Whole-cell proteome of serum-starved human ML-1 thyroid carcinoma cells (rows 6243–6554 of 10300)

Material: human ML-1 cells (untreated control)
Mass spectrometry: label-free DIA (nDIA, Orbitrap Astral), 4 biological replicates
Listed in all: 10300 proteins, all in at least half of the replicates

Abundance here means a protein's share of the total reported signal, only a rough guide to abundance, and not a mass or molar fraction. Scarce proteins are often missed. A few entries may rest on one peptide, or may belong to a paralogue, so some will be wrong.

TTK (Dual specificity protein kinase TTK) [P33981]: 10 ppm; TLK2 (Serine/threonine-protein kinase tousled-like 2) [Q86UE8]: 10 ppm; ADD2 (Beta-adducin) [P35612]: 10 ppm; NKTR (NK-tumor recognition protein) [P30414]: 10 ppm; DCP1B (mRNA-decapping enzyme 1B) [Q8IZD4]: 10 ppm; EIF4EBP2 (Eukaryotic translation initiation factor 4E-binding protein 2) [Q13542]: 10 ppm; ANXA8L1 (Annexin A8-like protein 1) [Q5VT79]: 10 ppm; SST (Somatostatin) [P61278]: 10 ppm; CEBPZOS (Protein CEBPZOS) [A8MTT3]: 10 ppm; ZNF830 (Zinc finger protein 830) [Q96NB3]: 10 ppm; CABIN1 (Calcineurin-binding protein cabin-1) [Q9Y6J0]: 10 ppm; CHCHD6 (MICOS complex subunit MIC25) [Q9BRQ6]: 10 ppm; HMG20B (SWI/SNF-related matrix-associated actin-dependent regulator of chromatin subfamily E member 1-related) [Q9P0W2]: 10 ppm; WDR7 (WD repeat-containing protein 7) [Q9Y4E6]: 10 ppm; SNX14 (Sorting nexin-14) [Q9Y5W7]: 10 ppm; BORCS6 (BLOC-1-related complex subunit 6) [Q96GS4]: 10 ppm; ZNF318 (Zinc finger protein 318) [Q5VUA4]: 10 ppm; FSAF1 (40S small subunit processome assembly factor 1) [Q8NDD1]: 10 ppm; E2F4 (Transcription factor E2F4) [Q16254]: 10 ppm; CYLD (Ubiquitin carboxyl-terminal hydrolase CYLD) [Q9NQC7]: 10 ppm; STK4 (Serine/threonine-protein kinase 4) [Q13043]: 10 ppm; IMUP (Immortalization up-regulated protein) [Q9GZP8]: 10 ppm; LRP10 (Low-density lipoprotein receptor-related protein 10) [Q7Z4F1]: 10 ppm; RFX5 (DNA-binding protein RFX5) [P48382]: 10 ppm; PANK1 (Pantothenate kinase 1) [Q8TE04]: 10 ppm; SPOCK1 (Testican-1) [Q08629]: 10 ppm; PAAT (ATPase PAAT) [Q9H8K7]: 10 ppm; NMRK1 (Nicotinamide riboside kinase 1) [Q9NWW6]: 10 ppm; SP3 (Transcription factor Sp3) [Q02447]: 10 ppm; GALNT10 (Polypeptide N-acetylgalactosaminyltransferase 10) [Q86SR1]: 10 ppm.
CDK18 (Cyclin-dependent kinase 18) [Q07002]: 10 ppm; KRIT1 (Krev interaction trapped protein 1) [O00522]: 10 ppm; EML6 (Echinoderm microtubule-associated protein-like 6) [Q6ZMW3]: 10 ppm; CHEK2 (Serine/threonine-protein kinase Chk2) [O96017]: 10 ppm; TANC2 (Protein TANC2) [Q9HCD6]: 10 ppm; TTC7A (Tetratricopeptide repeat protein 7A) [Q9ULT0]: 10 ppm; RNASEH1 (Ribonuclease H1) [O60930]: 10 ppm; PCDHGB2 (Protocadherin gamma-B2) [Q9Y5G2]: 10 ppm; CLN3 (Battenin) [Q13286]: 10 ppm; HAUS6 (HAUS augmin-like complex subunit 6) [Q7Z4H7]: 10 ppm; TFE3 (Transcription factor E3) [P19532]: 10 ppm; GPATCH1 (G patch domain-containing protein 1) [Q9BRR8]: 10 ppm; TTC33 (Tetratricopeptide repeat protein 33) [Q6PID6]: 10 ppm; MYO19 (Unconventional myosin-XIX) [Q96H55]: 10 ppm; UNC79 (Protein unc-79 homolog) [Q9P2D8]: 10 ppm; NRDE2 (Nuclear exosome regulator NRDE2) [Q9H7Z3]: 10 ppm; TMEM50A (Transmembrane protein 50A) [O95807]: 10 ppm; RALGAPA2 (Ral GTPase-activating protein subunit alpha-2) [Q2PPJ7]: 10 ppm; AURKA (Aurora kinase A) [O14965]: 10 ppm; RPP25L (Ribonuclease P protein subunit p25-like protein) [Q8N5L8]: 10 ppm; SFT2D2 (Vesicle transport protein SFT2B) [O95562]: 10 ppm; NOL8 (Nucleolar protein 8) [Q76FK4]: 10 ppm; PHF10 (PHD finger protein 10) [Q8WUB8]: 9.9 ppm; HUNK (Hormonally up-regulated neu tumor-associated kinase) [P57058]: 9.9 ppm; SLC25A46 (Mitochondrial outer membrane protein SLC25A46) [Q96AG3]: 9.9 ppm; CTNNBIP1 (Beta-catenin-interacting protein 1) [Q9NSA3]: 9.9 ppm; TBCK (TBC domain-containing protein kinase-like protein) [Q8TEA7]: 9.9 ppm; PDK2 ([Pyruvate dehydrogenase (acetyl-transferring)] kinase isozyme 2, mitochondrial) [Q15119]: 9.9 ppm; POSTN (Periostin) [Q15063]: 9.9 ppm; TRAPPC9 (Trafficking protein particle complex subunit 9) [Q96Q05]: 9.9 ppm.
FRMD6 (FERM domain-containing protein 6) [Q96NE9]: 9.9 ppm; TTC21B (Tetratricopeptide repeat protein 21B) [Q7Z4L5]: 9.9 ppm; HPS5 (BLOC-2 complex member HPS5) [Q9UPZ3]: 9.9 ppm; PCIF1 (mRNA (2'-O-methyladenosine-N(6)-)-methyltransferase) [Q9H4Z3]: 9.9 ppm; TMEM223 (Transmembrane protein 223) [A0PJW6]: 9.9 ppm; ALG13 (UDP-N-acetylglucosamine transferase subunit ALG13) [Q9NP73]: 9.9 ppm; COPRS (Coordinator of PRMT5 and differentiation stimulator) [Q9NQ92]: 9.9 ppm; GLCE (D-glucuronyl C5-epimerase) [O94923]: 9.9 ppm; ASAP3 (Arf-GAP with SH3 domain, ANK repeat and PH domain-containing protein 3) [Q8TDY4]: 9.9 ppm; MON1B (Vacuolar fusion protein MON1 homolog B) [Q7L1V2]: 9.9 ppm; DTNA (Dystrobrevin alpha) [Q9Y4J8]: 9.9 ppm; FOXJ3 (Forkhead box protein J3) [Q9UPW0]: 9.9 ppm; PAG1 (Phosphoprotein associated with glycosphingolipid-enriched microdomains 1) [Q9NWQ8]: 9.9 ppm; WDR54 (WD repeat-containing protein 54) [Q9H977]: 9.9 ppm; TBC1D4 (TBC1 domain family member 4) [O60343]: 9.9 ppm; PSD3 (PH and SEC7 domain-containing protein 3) [Q9NYI0]: 9.9 ppm; CIZ1 (Cip1-interacting zinc finger protein) [Q9ULV3]: 9.9 ppm; IDUA (Alpha-L-iduronidase) [P35475]: 9.9 ppm; ZDHHC6 (Palmitoyltransferase ZDHHC6) [Q9H6R6]: 9.9 ppm; TAX1BP1 (Tax1-binding protein 1) [Q86VP1]: 9.9 ppm; GDE1 (Glycerophosphodiester phosphodiesterase 1) [Q9NZC3]: 9.9 ppm; FAM83D (Protein FAM83D) [Q9H4H8]: 9.9 ppm; NBEAL2 (Neurobeachin-like protein 2) [Q6ZNJ1]: 9.8 ppm; BICC1 (Protein bicaudal C homolog 1) [Q9H694]: 9.8 ppm; DHRS2 (Dehydrogenase/reductase SDR family member 2, mitochondrial) [Q13268]: 9.8 ppm; SPTLC3 (Serine palmitoyltransferase 3) [Q9NUV7]: 9.8 ppm; TLK1 (Serine/threonine-protein kinase tousled-like 1) [Q9UKI8]: 9.8 ppm; DUSP11 (RNA/RNP complex-1-interacting phosphatase) [O75319]: 9.8 ppm; B3GLCT (Beta-1,3-glucosyltransferase) [Q6Y288]: 9.8 ppm; PTPRD (Receptor-type tyrosine-protein phosphatase delta) [P23468]: 9.8 ppm.
POMT1 (Protein O-mannosyl-transferase 1) [Q9Y6A1]: 9.8 ppm; ZFYVE26 (Zinc finger FYVE domain-containing protein 26) [Q68DK2]: 9.8 ppm; CPQ (Carboxypeptidase Q) [Q9Y646]: 9.8 ppm; ANKRD13D (Ankyrin repeat domain-containing protein 13D) [Q6ZTN6]: 9.8 ppm; LPIN2 (Phosphatidate phosphatase LPIN2) [Q92539]: 9.8 ppm; NDST1 (Bifunctional heparan sulfate N-deacetylase/N-sulfotransferase 1) [P52848]: 9.8 ppm; RGS3 (Regulator of G-protein signaling 3) [P49796]: 9.8 ppm; C19orf25 (UPF0449 protein C19orf25) [Q9UFG5]: 9.8 ppm; C5orf24 (UPF0461 protein C5orf24) [Q7Z6I8]: 9.8 ppm; MBOAT2 (Membrane-bound glycerophospholipid O-acyltransferase 2) [Q6ZWT7]: 9.8 ppm; CA5B (Carbonic anhydrase 5B, mitochondrial) [Q9Y2D0]: 9.8 ppm; RAB30 (Ras-related protein Rab-30) [Q15771]: 9.8 ppm; MBD1 (Methyl-CpG-binding domain protein 1) [Q9UIS9]: 9.8 ppm; ARL6IP6 (ADP-ribosylation factor-like protein 6-interacting protein 6) [Q8N6S5]: 9.8 ppm; CHKB (Choline/ethanolamine kinase) [Q9Y259]: 9.8 ppm; BUD13 (BUD13 homolog) [Q9BRD0]: 9.8 ppm; SLC66A3 (Solute carrier family 66 member 3) [Q8N755]: 9.8 ppm; ARHGAP26 (Rho GTPase-activating protein 26) [Q9UNA1]: 9.8 ppm; MRGBP (MRG/MORF4L-binding protein) [Q9NV56]: 9.8 ppm; L3MBTL3 (Lethal(3)malignant brain tumor-like protein 3) [Q96JM7]: 9.8 ppm; MGAT4B (Alpha-1,3-mannosyl-glycoprotein 4-beta-N-acetylglucosaminyltransferase B) [Q9UQ53]: 9.8 ppm; LMBR1 (Limb region 1 protein homolog) [Q8WVP7]: 9.8 ppm; KRT9 (Keratin, type I cytoskeletal 9) [P35527]: 9.7 ppm; EIF2AK3 (Eukaryotic translation initiation factor 2-alpha kinase 3) [Q9NZJ5]: 9.7 ppm; ARL9 (ADP-ribosylation factor-like protein 9) [Q6T311]: 9.7 ppm; KCNE4 (Potassium voltage-gated channel subfamily E member 4) [Q8WWG9]: 9.7 ppm; NAP1L5 (Nucleosome assembly protein 1-like 5) [Q96NT1]: 9.7 ppm; UBE2J1 (Ubiquitin-conjugating enzyme E2 J1) [Q9Y385]: 9.7 ppm; IFI30 (Gamma-interferon-inducible lysosomal thiol reductase) [P13284]: 9.7 ppm; TYW1 (S-adenosyl-L-methionine-dependent tRNA 4-demethylwyosine synthase TYW1) [Q9NV66]: 9.7 ppm.
MORC3 (MORC family CW-type zinc finger protein 3) [Q14149]: 9.7 ppm; SUFU (Suppressor of fused homolog) [Q9UMX1]: 9.7 ppm; CCND1 (G1/S-specific cyclin-D1) [P24385]: 9.7 ppm; REL (Proto-oncogene c-Rel) [Q04864]: 9.7 ppm; CERCAM (Inactive glycosyltransferase 25 family member 3) [Q5T4B2]: 9.7 ppm; C4orf33 (UPF0462 protein C4orf33) [Q8N1A6]: 9.7 ppm; MAPDA (N6-Methyl-AMP deaminase) [Q6DHV7]: 9.7 ppm; MTMR9 (Myotubularin-related protein 9) [Q96QG7]: 9.7 ppm; CES2 (Cocaine esterase) [O00748]: 9.7 ppm; PCNT (Pericentrin) [O95613]: 9.7 ppm; TPCN1 (Two pore channel protein 1) [Q9ULQ1]: 9.7 ppm; TRIM65 (E3 ubiquitin-protein ligase TRIM65) [Q6PJ69]: 9.7 ppm; RNF170 (E3 ubiquitin-protein ligase RNF170) [Q96K19]: 9.7 ppm; TLCD4 (TLC domain-containing protein 4) [Q96MV1]: 9.7 ppm; SMTN (Smoothelin) [P53814]: 9.7 ppm; BCHE (Cholinesterase) [P06276]: 9.7 ppm; ATN1 (Atrophin-1) [P54259]: 9.7 ppm; UNC93B1 (Protein unc-93 homolog B1) [Q9H1C4]: 9.7 ppm; KDM6A (Lysine-specific demethylase 6A) [O15550]: 9.7 ppm; SGCE (Epsilon-sarcoglycan) [O43556]: 9.7 ppm; CRLS1 (Cardiolipin synthase (CMP-forming)) [Q9UJA2]: 9.7 ppm; ISG20L2 (Interferon-stimulated 20 kDa exonuclease-like 2) [Q9H9L3]: 9.7 ppm; PIGO (GPI ethanolamine phosphate transferase 3, catalytic subunit) [Q8TEQ8]: 9.7 ppm; C3 (Complement C3) [P01024]: 9.7 ppm; MAPKAP1 (Target of rapamycin complex 2 subunit MAPKAP1) [Q9BPZ7]: 9.7 ppm; RNF185 (E3 ubiquitin-protein ligase RNF185) [Q96GF1]: 9.6 ppm; CBR4 (3-oxoacyl-[acyl-carrier-protein] reductase) [Q8N4T8]: 9.6 ppm; MIS12 (Protein MIS12 homolog) [Q9H081]: 9.6 ppm; RMND5A (E3 ubiquitin-protein transferase RMND5A) [Q9H871]: 9.6 ppm; CLMN (Calmin) [Q96JQ2]: 9.6 ppm.
KATNA1 (Katanin p60 ATPase-containing subunit A1) [O75449]: 9.6 ppm; PNKD (Probable thioesterase PNKD) [Q8N490]: 9.6 ppm; VPS37B (Vacuolar protein sorting-associated protein 37B) [Q9H9H4]: 9.6 ppm; NFKBIA (NF-kappa-B inhibitor alpha) [P25963]: 9.6 ppm; C7orf25 (UPF0415 protein C7orf25) [Q9BPX7]: 9.6 ppm; BRD9 (Bromodomain-containing protein 9) [Q9H8M2]: 9.6 ppm; PGS1 (CDP-diacylglycerol--glycerol-3-phosphate 3-phosphatidyltransferase, mitochondrial) [Q32NB8]: 9.6 ppm; BECN1 (Beclin-1) [Q14457]: 9.6 ppm; PPT2 (Lysosomal thioesterase PPT2) [Q9UMR5]: 9.6 ppm; ASAP2 (Arf-GAP with SH3 domain, ANK repeat and PH domain-containing protein 2) [O43150]: 9.6 ppm; ZNF629 (Zinc finger protein 629) [Q9UEG4]: 9.6 ppm; MIDEAS (Mitotic deacetylase-associated SANT domain protein) [Q6PJG2]: 9.6 ppm; SLC11A2 (Natural resistance-associated macrophage protein 2) [P49281]: 9.6 ppm; NGLY1 (Peptide-N(4)-(N-acetyl-beta-glucosaminyl)asparagine amidase) [Q96IV0]: 9.6 ppm; GRAMD4 (GRAM domain-containing protein 4) [Q6IC98]: 9.6 ppm; LOXL1 (Lysyl oxidase homolog 1) [Q08397]: 9.6 ppm; NPRL3 (GATOR1 complex protein NPRL3) [Q12980]: 9.6 ppm; CRTC2 (CREB-regulated transcription coactivator 2) [Q53ET0]: 9.6 ppm; RPS6KB2 (Ribosomal protein S6 kinase beta-2) [Q9UBS0]: 9.6 ppm; ELF1 (ETS-related transcription factor Elf-1) [P32519]: 9.6 ppm; NPW (Neuropeptide W) [Q8N729]: 9.6 ppm; FMNL3 (Formin-like protein 3) [Q8IVF7]: 9.6 ppm; KSR1 (Kinase suppressor of Ras 1) [Q8IVT5]: 9.6 ppm; ROGDI (Protein rogdi homolog) [Q9GZN7]: 9.6 ppm; STON2 (Stonin-2) [Q8WXE9]: 9.6 ppm; MAP7D3 (MAP7 domain-containing protein 3) [Q8IWC1]: 9.6 ppm; XAF1 (XIAP-associated factor 1) [Q6GPH4]: 9.5 ppm, found in 3 of 4; ITPKC (Inositol-trisphosphate 3-kinase C) [Q96DU7]: 9.5 ppm; ANAPC16 (Anaphase-promoting complex subunit 16) [Q96DE5]: 9.5 ppm; TAF6L (TAF6-like RNA polymerase II p300/CBP-associated factor-associated factor 65 kDa subunit 6L) [Q9Y6J9]: 9.5 ppm.
GALC (Galactocerebrosidase) [P54803]: 9.5 ppm; PHYH (Phytanoyl-CoA dioxygenase, peroxisomal) [O14832]: 9.5 ppm; MTHFSD (Methenyltetrahydrofolate synthase domain-containing protein) [Q2M296]: 9.5 ppm; SCML2 (Sex comb on midleg-like protein 2) [Q9UQR0]: 9.5 ppm; SINHCAF (SIN3-HDAC complex-associated factor) [Q9NP50]: 9.5 ppm; CYB5R2 (NADH-cytochrome b5 reductase 2) [Q6BCY4]: 9.5 ppm; CROT (Peroxisomal carnitine O-octanoyltransferase) [Q9UKG9]: 9.5 ppm; ZCCHC4 (rRNA N(6)-adenosine-methyltransferase ZCCHC4) [Q9H5U6]: 9.5 ppm; CRADD (Death domain-containing protein CRADD) [P78560]: 9.5 ppm; TNFAIP8 (Tumor necrosis factor alpha-induced protein 8) [O95379]: 9.5 ppm; PAPOLG (Poly(A) polymerase gamma) [Q9BWT3]: 9.5 ppm; LENG9 (Leukocyte receptor cluster member 9) [Q96B70]: 9.5 ppm; ARHGEF5 (Rho guanine nucleotide exchange factor 5) [Q12774]: 9.5 ppm; RCOR2 (REST corepressor 2) [Q8IZ40]: 9.5 ppm; ING2 (Inhibitor of growth protein 2) [Q9H160]: 9.5 ppm; BIRC2 (Baculoviral IAP repeat-containing protein 2) [Q13490]: 9.5 ppm; ZHX3 (Zinc fingers and homeoboxes protein 3) [Q9H4I2]: 9.5 ppm; SNX33 (Sorting nexin-33) [Q8WV41]: 9.5 ppm; SECISBP2L (Selenocysteine insertion sequence-binding protein 2-like) [Q93073]: 9.5 ppm; POMK (Protein O-mannose kinase) [Q9H5K3]: 9.4 ppm; SNX16 (Sorting nexin-16) [P57768]: 9.4 ppm; AMPD3 (AMP deaminase 3) [Q01432]: 9.4 ppm; NUDT6 (Nucleoside diphosphate-linked moiety X motif 6) [P53370]: 9.4 ppm; RIOK1 (Serine/threonine-protein kinase RIO1) [Q9BRS2]: 9.4 ppm; MED6 (Mediator of RNA polymerase II transcription subunit 6) [O75586]: 9.4 ppm; CENPM (Centromere protein M) [Q9NSP4]: 9.4 ppm; MAX (Protein max) [P61244]: 9.4 ppm; DPH6 (Diphthine--ammonia ligase) [Q7L8W6]: 9.4 ppm; UNC5B (Netrin receptor UNC5B) [Q8IZJ1]: 9.4 ppm; CPNE8 (Copine-8) [Q86YQ8]: 9.4 ppm.
ZNF768 (Zinc finger protein 768) [Q9H5H4]: 9.4 ppm; RASA2 (Ras GTPase-activating protein 2) [Q15283]: 9.4 ppm; SMG6 (Telomerase-binding protein EST1A) [Q86US8]: 9.4 ppm; SAC3D1 (SAC3 domain-containing protein 1) [A6NKF1]: 9.4 ppm; USP6NL (USP6 N-terminal-like protein) [Q92738]: 9.4 ppm; SMAD5 (Mothers against decapentaplegic homolog 5) [Q99717]: 9.4 ppm; CCNYL1 (Cyclin-Y-like protein 1) [Q8N7R7]: 9.4 ppm; CLCN4 (H(+)/Cl(-) exchange transporter 4) [P51793]: 9.4 ppm; LRRC42 (Leucine-rich repeat-containing protein 42) [Q9Y546]: 9.4 ppm; NAGPA (N-acetylglucosamine-1-phosphodiester alpha-N-acetylglucosaminidase) [Q9UK23]: 9.4 ppm; LDLR (Low-density lipoprotein receptor) [P01130]: 9.4 ppm; PWWP2A (PWWP domain-containing protein 2A) [Q96N64]: 9.4 ppm; PDE3B (cGMP-inhibited 3',5'-cyclic phosphodiesterase 3B) [Q13370]: 9.4 ppm; GTF2H1 (General transcription factor IIH subunit 1) [P32780]: 9.4 ppm; ZFAND2B (AN1-type zinc finger protein 2B) [Q8WV99]: 9.4 ppm; NAV2 (Neuron navigator 2) [Q8IVL1]: 9.3 ppm; EAPP (E2F-associated phosphoprotein) [Q56P03]: 9.3 ppm; PPP2CB (Serine/threonine-protein phosphatase 2A catalytic subunit beta isoform) [P62714]: 9.3 ppm; ANKRD27 (Ankyrin repeat domain-containing protein 27) [Q96NW4]: 9.3 ppm; TAF8 (Transcription initiation factor TFIID subunit 8) [Q7Z7C8]: 9.3 ppm; AURKB (Aurora kinase B) [Q96GD4]: 9.3 ppm; CRLF3 (Cytokine receptor-like factor 3) [Q8IUI8]: 9.3 ppm; GLB1L2 (Beta-galactosidase-1-like protein 2) [Q8IW92]: 9.3 ppm; PLEKHA1 (Pleckstrin homology domain-containing family A member 1) [Q9HB21]: 9.3 ppm; RIOK2 (Serine/threonine-protein kinase RIO2) [Q9BVS4]: 9.3 ppm; MIF4GD (MIF4G domain-containing protein) [A9UHW6]: 9.3 ppm; BMP2K (BMP-2-inducible protein kinase) [Q9NSY1]: 9.3 ppm; POTEF (POTE ankyrin domain family member F) [A5A3E0]: 9.3 ppm; CEP290 (Centrosomal protein of 290 kDa) [O15078]: 9.3 ppm; BCL2L2 (Bcl-2-like protein 2) [Q92843]: 9.3 ppm.
SETD2 (Histone-lysine N-methyltransferase SETD2) [Q9BYW2]: 9.3 ppm; COX14 (Cytochrome c oxidase assembly protein COX14) [Q96I36]: 9.3 ppm; TMEM135 (Transmembrane protein 135) [Q86UB9]: 9.2 ppm; BRPF1 (Peregrin) [P55201]: 9.2 ppm; LDAF1 (Lipid droplet assembly factor 1) [Q96B96]: 9.2 ppm; WDR41 (WD repeat-containing protein 41) [Q9HAD4]: 9.2 ppm; ZNF385A (Zinc finger protein 385A) [Q96PM9]: 9.2 ppm; DOCK2 (Dedicator of cytokinesis protein 2) [Q92608]: 9.2 ppm; RAD54B (DNA repair and recombination protein RAD54B) [Q9Y620]: 9.2 ppm; FAM234B (Protein FAM234B) [A2RU67]: 9.2 ppm; MAP7D2 (MAP7 domain-containing protein 2) [Q96T17]: 9.2 ppm; NBEA (Neurobeachin) [Q8NFP9]: 9.2 ppm; RB1CC1 (RB1-inducible coiled-coil protein 1) [Q8TDY2]: 9.2 ppm; CHCHD5 (Coiled-coil-helix-coiled-coil-helix domain-containing protein 5) [Q9BSY4]: 9.2 ppm; TJAP1 (Tight junction-associated protein 1) [Q5JTD0]: 9.2 ppm; SHFL (Shiftless antiviral inhibitor of ribosomal frameshifting protein) [Q9NUL5]: 9.2 ppm; IDS (Iduronate 2-sulfatase) [P22304]: 9.2 ppm; NSD2 (Histone-lysine N-methyltransferase NSD2) [O96028]: 9.2 ppm; CEP170B (Centrosomal protein of 170 kDa protein B) [Q9Y4F5]: 9.2 ppm; TECPR1 (Tectonin beta-propeller repeat-containing protein 1) [Q7Z6L1]: 9.2 ppm; WWTR1 (WW domain-containing transcription regulator protein 1) [Q9GZV5]: 9.2 ppm; TTC39B (Tetratricopeptide repeat protein 39B) [Q5VTQ0]: 9.2 ppm; TSPAN6 (Tetraspanin-6) [O43657]: 9.2 ppm; TMEM59 (Transmembrane protein 59) [Q9BXS4]: 9.2 ppm; SFRP1 (Secreted frizzled-related protein 1) [Q8N474]: 9.2 ppm; EFNB2 (Ephrin-B2) [P52799]: 9.2 ppm; KRT2 (Keratin, type II cytoskeletal 2 epidermal) [P35908]: 9.2 ppm; ITGA7 (Integrin alpha-7) [Q13683]: 9.2 ppm; NOTCH3 (Neurogenic locus notch homolog protein 3) [Q9UM47]: 9.2 ppm; CABLES1 (CDK5 and ABL1 enzyme substrate 1) [Q8TDN4]: 9.2 ppm.
LAPTM4B (Lysosomal-associated transmembrane protein 4B) [Q86VI4]: 9.2 ppm; CDR2L (Cerebellar degeneration-related protein 2-like) [Q86X02]: 9.1 ppm; ZBTB43 (Zinc finger and BTB domain-containing protein 43) [O43298]: 9.1 ppm; FCHSD1 (F-BAR and double SH3 domains protein 1) [Q86WN1]: 9.1 ppm; LIG4 (DNA ligase 4) [P49917]: 9.1 ppm; IRF2 (Interferon regulatory factor 2) [P14316]: 9.1 ppm; SASS6 (Spindle assembly abnormal protein 6 homolog) [Q6UVJ0]: 9.1 ppm; INCENP (Inner centromere protein) [Q9NQS7]: 9.1 ppm; CAMK1D (Calcium/calmodulin-dependent protein kinase type 1D) [Q8IU85]: 9.1 ppm; TASOR2 (Protein TASOR 2) [Q5VWN6]: 9.1 ppm; B4GALT2 (Beta-1,4-galactosyltransferase 2) [O60909]: 9.1 ppm; WDCP (WD repeat and coiled-coil-containing protein) [Q9H6R7]: 9.1 ppm; MTMR14 (Phosphatidylinositol-3,5-bisphosphate 3-phosphatase MTMR14) [Q8NCE2]: 9.1 ppm; SDHAF3 (Succinate dehydrogenase assembly factor 3, mitochondrial) [Q9NRP4]: 9.1 ppm; CLN5 (Bis(monoacylglycero)phosphate synthase CLN5) [O75503]: 9.1 ppm; ERCC5 (DNA excision repair protein ERCC-5) [P28715]: 9.1 ppm; ANKRD50 (Ankyrin repeat domain-containing protein 50) [Q9ULJ7]: 9.1 ppm; HEMK2 (Methyltransferase HEMK2) [Q9Y5N5]: 9.1 ppm; FEM1B (Protein fem-1 homolog B) [Q9UK73]: 9.1 ppm; CLYBL (Citramalyl-CoA lyase, mitochondrial) [Q8N0X4]: 9.1 ppm; WDR62 (WD repeat-containing protein 62) [O43379]: 9.1 ppm; UNC5C (Netrin receptor UNC5C) [O95185]: 9.1 ppm; PPFIA3 (Liprin-alpha-3) [O75145]: 9.1 ppm; VKORC1 (Vitamin K epoxide reductase complex subunit 1) [Q9BQB6]: 9.1 ppm; CPE (Carboxypeptidase E) [P16870]: 9.1 ppm; ATP11B (Phospholipid-transporting ATPase IF) [Q9Y2G3]: 9 ppm; EOGT (EGF domain-specific O-linked N-acetylglucosamine transferase) [Q5NDL2]: 9 ppm; NCAPH2 (Condensin-2 complex subunit H2) [Q6IBW4]: 9 ppm; ROR1 (Inactive tyrosine-protein kinase transmembrane receptor ROR1) [Q01973]: 9 ppm; ATF2 (Cyclic AMP-dependent transcription factor ATF-2) [P15336]: 9 ppm.
SNUPN (Snurportin-1) [O95149]: 9 ppm; HPS3 (BLOC-2 complex member HPS3) [Q969F9]: 9 ppm; LYRM2 (LYR motif-containing protein 2) [Q9NU23]: 9 ppm; AGMAT (Guanidino acid hydrolase, mitochondrial) [Q9BSE5]: 9 ppm; TDP2 (Tyrosyl-DNA phosphodiesterase 2) [O95551]: 9 ppm; MEIOC (Meiosis-specific coiled-coil domain-containing protein MEIOC) [A2RUB1]: 9 ppm; MRPL42 (Large ribosomal subunit protein mL42) [Q9Y6G3]: 9 ppm; HAUS4 (HAUS augmin-like complex subunit 4) [Q9H6D7]: 9 ppm; KDM5A (Lysine-specific demethylase 5A) [P29375]: 9 ppm; ATF7 (Cyclic AMP-dependent transcription factor ATF-7) [P17544]: 9 ppm; DIAPH3 (Protein diaphanous homolog 3) [Q9NSV4]: 9 ppm; POLR3H (DNA-directed RNA polymerase III subunit RPC8) [Q9Y535]: 9 ppm.